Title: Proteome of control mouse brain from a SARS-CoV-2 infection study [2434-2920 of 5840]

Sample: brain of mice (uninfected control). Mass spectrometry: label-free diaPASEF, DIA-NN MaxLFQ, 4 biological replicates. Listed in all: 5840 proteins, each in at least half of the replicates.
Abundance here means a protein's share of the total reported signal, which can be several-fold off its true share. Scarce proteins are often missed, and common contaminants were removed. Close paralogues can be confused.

gene,amount (ppm),found in
Plekha5,53,4/4
Kcnc2,53,4/4
Tnks1bp1,53,4/4
Inpp5a,53,4/4
Pex5,53,4/4
Uggt1,53,4/4
Srsf11,53,4/4
Acss1,53,4/4
Gfer,53,4/4
Rbmxl1,53,4/4
Acsl3,53,4/4
Slc25a1,53,4/4
Hmga1,53,4/4
Pdp1,53,4/4
Vcam1,53,4/4
Slc25a31,53,4/4
Ttc9,53,4/4
Pdcd5,53,4/4
Lmtk3,53,4/4
Igsf9b,53,4/4
Sf3b2,53,4/4
Ermp1,53,4/4
Ildr2,53,4/4
Mtx3,53,4/4
Marchf5,53,4/4
Prmt8,53,4/4
Pgs1,53,4/4
Uba5,53,4/4
Ampd3,53,4/4
Tm9sf2,53,4/4
Umps,53,4/4
Tpr,53,4/4
Eif3b,53,4/4
Creld1,52,4/4
Bclaf1,52,4/4
Aimp1,52,4/4
Gorasp2,52,4/4
Ewsr1,52,4/4
Cacna2d2,52,4/4
Sdhd,52,4/4
Eml1,52,4/4
Ntrk3,52,4/4
Ppp2r5b,52,4/4
Tmem9b,52,4/4
Arcn1,52,4/4
Fibp,52,4/4
Stam,52,4/4
Grm1,52,4/4
Fmr1,52,4/4
Q8C3W1,52,4/4
Srsf9,52,4/4
Serpina1b,52,4/4
Camk1,52,4/4
Arhgef12,52,4/4
Ephx1,52,4/4
Oplah,52,4/4
Yjefn3,52,4/4
Emc4,52,4/4
Pcdhgc5,52,4/4
Lyrm4,52,4/4
Capn1,52,4/4
Fam81a,52,4/4
Pcyox1l,52,4/4
Slc7a14,52,4/4
Qki,52,4/4
Katnal1,52,4/4
Hecw2,52,4/4
Sh3kbp1,52,4/4
Pacs2,51,4/4
Pik3ap1,51,4/4
Yars2,51,4/4
Pfas,51,4/4
Dip2a,51,4/4
Me2,51,4/4
Nova2,51,4/4
Synpr,51,4/4
Ccdc22,51,4/4
Exoc6b,51,4/4
Usp15,51,4/4
Ralgapb,51,4/4
Nenf,51,4/4
Gdpgp1,51,4/4
Fnbp1,51,4/4
Tm9sf3,51,4/4
Psmf1,51,4/4
Rmdn3,51,4/4
Araf,51,4/4
Snrnp200,51,4/4
Adsl,51,4/4
Kgd4,51,4/4
Hnrnph3,51,4/4
Mrpl17,51,4/4
Gcn1,51,4/4
Mettl26,51,4/4
Rab23,51,4/4
Clasp1,51,4/4
Ddi2,50,4/4
Hsd17b11,50,4/4
Spg7,50,4/4
Snrpd1,50,4/4
Epha4,50,4/4
Cabp1,50,4/4
Fam177a1,50,4/4
Gpr162,50,4/4
Atg9a,50,4/4
Katnb1,50,4/4
Csnk1a1,50,4/4
Pdpk1,50,4/4
Bnip3l,50,4/4
Mob4,50,4/4
Msra,50,4/4
Rabgap1l,50,4/4
Hexa,50,4/4
Arl1,50,4/4
Gsk3a,49,4/4
Pitrm1,49,4/4
Glg1,49,4/4
Ralb,49,4/4
Stx16,49,4/4
Lcp1,49,4/4
Pigs,49,4/4
Scn8a,49,4/4
Vcpip1,49,4/4
Fam171a2,49,4/4
Dgki,49,4/4
Pts,49,4/4
Bcap31,49,4/4
Chmp1a,49,4/4
Mrps27,49,4/4
Arhgap39,49,4/4
Ankfy1,49,4/4
Dhx30,49,4/4
Tpm2,49,4/4
Ramac,49,4/4
Erlin2,49,4/4
Gcat,49,4/4
Mrpl46,49,4/4
Prkab2,49,4/4
Bsdc1,49,4/4
Wipi2,49,4/4
Birc6,49,4/4
Cacna1b,49,4/4
Nrbp1,49,4/4
Vps4a,49,4/4
Rab27b,49,4/4
Usp32,49,4/4
Lrrtm1,49,4/4
Chmp7,49,4/4
Opalin,49,4/4
Appl2,48,4/4
Nat14,48,4/4
Kcnma1,48,4/4
Rer1,48,4/4
Cyth2,48,4/4
Nrxn2,48,4/4
Mpc2,48,4/4
Mcee,48,4/4
Hnrnpf,48,4/4
Trappc12,48,4/4
Lipa,48,3/4
Cnnm2,48,4/4
Slc25a42,48,4/4
Spag9,48,4/4
Acss2,48,4/4
Sf3a3,48,4/4
Gclm,48,4/4
Atg16l1,48,4/4
Paox,48,4/4
Mtmr2,48,4/4
Mapk8ip3,48,4/4
Cmbl,48,4/4
Q9CWU4,48,4/4
Abcb8,48,4/4
Sec24c,48,4/4
Ca1,48,4/4
Syt3,48,4/4
Dip2b,48,4/4
Nadk2,48,4/4
C1qc,48,4/4
Chm,48,4/4
Impact,48,4/4
Urm1,48,4/4
Fcsk,48,4/4
Pnkd,47,4/4
Dzank1,47,4/4
Dcx/Dclk1,47,4/4
Tmem43,47,4/4
Srrt,47,4/4
Gamt,47,4/4
Lamb2,47,4/4
Pex19,47,4/4
Tmpo,47,4/4
Rars2,47,4/4
Gfus,47,4/4
Reps2,47,4/4
Hace1,47,4/4
Dnajc8,47,4/4
Stom,47,4/4
Aida,47,4/4
Nell2,47,4/4
Cluh,47,4/4
Mrpl10,47,4/4
Wipf2,47,4/4
Gga3,47,4/4
G3bp1,47,4/4
Carm1,47,4/4
Atp13a1,47,4/4
Osbpl2,47,4/4
Srrm2,47,4/4
Serpini1,47,4/4
Ca4,46,4/4
Pigt,46,4/4
Txndc5,46,4/4
Ado,46,4/4
Abcf1,46,4/4
Nudcd3,46,4/4
Fgb,46,4/4
Ergic1,46,4/4
Ech1,46,4/4
Spock2,46,4/4
Golt1b,46,4/4
Dab2ip,46,4/4
Gfod1,46,4/4
Thnsl1,46,4/4
Atg2b,46,4/4
Sirt5,46,4/4
Cds1,46,4/4
Pcdh7,46,4/4
Larp1,46,4/4
Q91V76,46,4/4
Arf3/Arf1,46,4/4
Cacnb1,46,4/4
Begain,46,4/4
Xpo5,46,4/4
Slc6a9,46,4/4
Ocrl,46,4/4
Hcn2,46,4/4
Ttc9b,46,4/4
Tigar,46,4/4
Dctn4,46,4/4
Cdh10,45,4/4
Nherf2,45,4/4
2310061I04Rik,45,4/4
Cpsf1,45,4/4
Eif3m,45,4/4
Hsd17b8,45,4/4
Efl1,45,4/4
Arpp21,45,4/4
Aacs,45,4/4
Tars3,45,4/4
Atp12a,45,3/4
Golga7,45,4/4
Acaca,45,4/4
Pfdn5,45,4/4
Uap1l1,45,4/4
Dcakd,45,4/4
Isoc2a,45,4/4
Dock9,45,4/4
Stxbp3,45,4/4
Dis3l2,45,4/4
Phf5a,45,4/4
Clybl,45,4/4
Llgl1,45,4/4
Tmed8,45,4/4
Pak5,45,4/4
Scrib,45,4/4
C3,45,4/4
Prickle2,45,4/4
QNG1,45,4/4
Rabgap1,45,4/4
Elp1,45,4/4
Svip,45,4/4
Dtymk,45,4/4
Tmem63b,45,4/4
Arhgap35,45,4/4
Nucks1,45,4/4
Ubap2l,45,4/4
Elmo2,45,4/4
Cpt2,45,4/4
Tspan2,45,4/4
Efr3a,45,4/4
Rims3,45,4/4
Sec23ip,45,4/4
Commd2,44,4/4
Enoph1,44,4/4
Snx30,44,4/4
Arhgap26,44,4/4
Dpy30,44,4/4
Rps15,44,4/4
Apba1,44,4/4
Ctnna1,44,4/4
Trappc8,44,4/4
Snu13,44,4/4
Kif3a,44,4/4
Hnrnpul1,44,4/4
Slc39a6,44,4/4
Atat1,44,4/4
Wdr48,44,4/4
Gramd1b,44,4/4
Chgb,44,4/4
Pdk1,44,4/4
Nlgn4l,44,4/4
Drg1,44,4/4
Cdh11,44,4/4
Uck1,44,4/4
Sh3bp1,44,4/4
Lmo7,44,4/4
Ubl5,44,4/4
Hdac2,44,4/4
Ktn1,44,4/4
Ilkap,44,4/4
Snrnp40,44,4/4
Vps11,44,4/4
Clcn3,44,4/4
Mast3,44,4/4
Nrdc,44,4/4
Gca,44,4/4
Enpp2,43,4/4
Pdpr,43,4/4
Rtn4ip1,43,4/4
Mon2,43,4/4
Sarm1,43,4/4
Mmab,43,4/4
Rab31,43,4/4
Asl,43,4/4
Nfix,43,4/4
Nedd4l,43,4/4
Enc1,43,4/4
Prps1l1,43,4/4
Arhgap21,43,4/4
Iqsec3,43,4/4
Trappc9,43,4/4
Arhgef9,43,4/4
Ubtd2,43,4/4
Tjp1,43,4/4
Pak2,43,4/4
Timm8b,43,4/4
Nt5c3b,43,4/4
Lsm8,43,4/4
Gfpt1,43,4/4
Fmnl1,43,4/4
Cp,43,4/4
Plcd1,43,4/4
Dip2c,43,4/4
Sf1,43,4/4
Pdgfrb,43,3/4
Erbin,43,4/4
Tp53rkb,43,4/4
Ap1s1,43,4/4
Msrb2,43,4/4
Zer1,43,4/4
Vwa5a,43,4/4
Asphd2,43,4/4
Nolc1,43,4/4
F8a1,43,4/4
Cx3cl1,43,4/4
Nat8l,43,4/4
Cept1,43,4/4
Cyb5r1,42,4/4
Cfap418,42,4/4
Fbxo3,42,4/4
Dusp15,42,4/4
Lamtor5,42,4/4
Dlg5,42,4/4
Tinagl1,42,4/4
Vmp1,42,4/4
Babam2,42,4/4
Eny2,42,4/4
Gmppb,42,4/4
Slc30a9,42,4/4
Irgm1,42,4/4
Ndufaf3,42,4/4
Tenm4,42,4/4
Ap3s2,42,4/4
Ankrd34a,42,4/4
Eif2s2,42,4/4
Ppp1r13b,42,4/4
Homer2,42,4/4
Snrpd2,42,4/4
Flii,42,4/4
Stam2/Stam,42,4/4
Cdk14,42,4/4
Vps50,42,4/4
Sec11a,42,4/4
Dnm2,42,4/4
Cog7,42,4/4
Carmil2,42,4/4
Numa1,42,4/4
Msmo1,42,4/4
Wdr26,41,4/4
Sez6l,41,4/4
Mtmr10,41,4/4
Rab9b,41,4/4
Slc25a25,41,4/4
Rbm17,41,4/4
Nhlrc2,41,4/4
Nova1,41,4/4
Mrpl47,41,4/4
Pabpc4,41,4/4
Cpd,41,4/4
Efnb3,41,4/4
Vamp7,41,4/4
Lsm12,41,4/4
Nmt2,41,4/4
Mrps16,41,4/4
Tmsb4x,41,4/4
Copg2,41,4/4
Dnaja3,41,4/4
Gcc1,41,4/4
Dgkg,41,4/4
Col1a1,41,4/4
Arfgef3,41,4/4
Asphd1,41,4/4
Shmt2,41,4/4
Ccdc6,41,4/4
Usp11,41,4/4
Evi5l,41,4/4
Tmem160,41,4/4
Ndufaf5,41,4/4
Tsc2,41,4/4
Tagln,41,4/4
Cstb,41,4/4
Inpp5j,41,4/4
Alad,41,4/4
Tkfc,41,4/4
Lzic,41,4/4
Mdp1,41,4/4
Crtc1,41,4/4
Tmem132b,41,4/4
Acp2,41,4/4
Htra2,41,4/4
Uba6,41,4/4
Kit,41,4/4
Lrfn5,41,4/4
Necab2,40,4/4
Tapt1,40,4/4
Tmem109,40,4/4
Cacng2,40,4/4
Dmac2l,40,4/4
Pgam2,40,4/4
Fam3c,40,4/4
Pip4p2,40,4/4
Kifbp,40,4/4
Ago2,40,4/4
Vamp1,40,4/4
Mrps5,40,4/4
Hypk,40,4/4
Prcp,40,4/4
Cplx3,40,4/4
Arhgef11,40,4/4
Atp9a,40,4/4
Pcdh10,40,4/4
Rras2,40,4/4
Macrod1,40,4/4
Isoc1,40,4/4
Lsm14a,40,4/4
Coq5,40,4/4
Mrps23,40,4/4
Kcmf1,40,4/4
Plekha6,40,4/4
Ccdc9,40,4/4
Atp6v0c,40,3/4
Get1,40,4/4
Fmn2,40,4/4
Nudt2,40,4/4
Plppr3,40,4/4
Larp4b,40,4/4
Gaa,40,4/4
Pptc7,40,4/4
Bola1,40,4/4
Tial1,40,4/4
Polr2b,40,4/4
Rasa3,40,4/4
Lman1,40,4/4
Gopc,40,4/4
Selenom,40,4/4
Usp31,40,4/4
Fam210a,40,4/4
Grk6,40,4/4
Cox20,40,4/4
Osbpl6,40,4/4
Hdgfl2,40,4/4
Prkra,40,4/4
Gjc3,40,4/4
Fnta,40,4/4
Ift22,40,4/4
Pgm2,39,4/4